# CXXC-type zinc finger protein 1 (Cxxc1), Rattus norvegicus

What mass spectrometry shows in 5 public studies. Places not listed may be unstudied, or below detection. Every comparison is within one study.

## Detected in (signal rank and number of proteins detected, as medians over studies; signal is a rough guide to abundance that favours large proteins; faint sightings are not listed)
thymus [#1800 of 3800 (1 study)]
INS-1E cells [#3300 of 10000 (1 study)]
heart primordium [#3200 of 7200 (1 study)]
primitive heart tube [#3900 of 7100 (1 study)]

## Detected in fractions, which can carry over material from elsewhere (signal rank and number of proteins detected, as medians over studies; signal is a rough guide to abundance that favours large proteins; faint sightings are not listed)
INS-1E cells, membranes [#1600 of 9300 (1 study)]

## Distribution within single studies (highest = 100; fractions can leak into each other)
fractions of INS-1E cells: membranes 100, whole 38, nucleus 34, cytoplasm 8

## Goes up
liver microsomal fraction of adult male Wistar rats | morphine (10 mg/kg daily, 10 days) vs saline control | 2.2-fold (n=3)
primary cells from DMBA-induced mammary tumours of female Wistar rats, expanded in culture | 3D spheroid culture vs 2D monolayer culture | 1.8-fold (n=5)

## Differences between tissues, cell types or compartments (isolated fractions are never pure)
Rattus norvegicus INS-1E cells | cytoplasm vs total lysate | 6-fold lower (n=3)
Rattus norvegicus INS-1E cells | membrane fraction vs total lysate | 2.1-fold higher (n=3)